TCDM_07303 – SET domain-containing protein, Trypanosoma cruzi

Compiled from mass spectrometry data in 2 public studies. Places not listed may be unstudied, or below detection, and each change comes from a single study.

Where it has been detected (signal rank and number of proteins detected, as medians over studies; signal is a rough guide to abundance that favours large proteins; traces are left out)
cultured cells (Trypanosoma cruzi with Rattus norvegicus) | no. 1200 of 3100 (1 study)
cultured cells | no. 1400 of 3400 (2 studies, 800 to 2000)

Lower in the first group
metacyclic trypomastigotes vs epimastigotes — Trypanosoma cruzi Sylvio X10 metacyclic trypomastigotes purified from culture vs Trypanosoma cruzi Sylvio X10 epimastigotes from axenic culture — 1.4× (n=4)